Arabidopsis thaliana TRX2, Thioredoxin H2

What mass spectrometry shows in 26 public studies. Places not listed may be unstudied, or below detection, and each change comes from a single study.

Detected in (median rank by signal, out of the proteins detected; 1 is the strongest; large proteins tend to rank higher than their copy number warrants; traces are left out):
root [#1700 of 5500 (4 studies, 1300 to 4100)]
rosette [#1700 of 4600 (2 studies, 180 to 3200)]
leaf [#1800 of 3800 (2 studies, 1600 to 2000)]
whole plant [#2100 of 4600 (5 studies, 1100 to 3200)]
seedling [#2300 of 5400 (5 studies, 1100 to 3900)]
cultured cells [#2500 of 5100 (2 studies, 2000 to 3000)]
leaf epidermis (Arabidopsis thaliana with Fusarium graminearum) [#2300 of 3600 (1 study)]
shoot [#2500 of 4400 (5 studies, 1800 to 3600)]
leaf epidermis [#2500 of 3700 (1 study)]
seed [#4800 of 7800 (1 study)]

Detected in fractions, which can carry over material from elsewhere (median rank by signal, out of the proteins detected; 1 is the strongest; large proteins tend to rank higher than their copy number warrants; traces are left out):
cell suspension culture, soluble fraction [#1800 of 6000 (1 study)]

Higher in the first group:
leaves of 28-day-old Arabidopsis thaliana plants | pNHP1 line vs wild type | 3.5-fold (n=3)
leaves of 28-day-old Arabidopsis thaliana plants | pNHP2 line vs wild type | 3.9-fold (n=3)
6-day-old Arabidopsis thaliana Col-0 seedlings | lincomycin vs untreated, in Col-0 | 2.9-fold (n=3)
Arabidopsis thaliana plants | nitrogen starvation vs control with nitrogen, in atg7 knockout | 1.7-fold (n=4)
Arabidopsis thaliana plants | nitrogen starvation vs control with nitrogen, in atg8 nine-gene mutant | 1.5-fold (n=4)

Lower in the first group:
whole seedlings of Arabidopsis thaliana Col-0 grown 3 days in the dark | 72 h white light vs 0 h (etiolated) | 1.6-fold (n=3)
whole seedlings of Arabidopsis thaliana Col-0 grown 3 days in the dark | 96 h white light vs 0 h (etiolated) | 1.7-fold (n=3)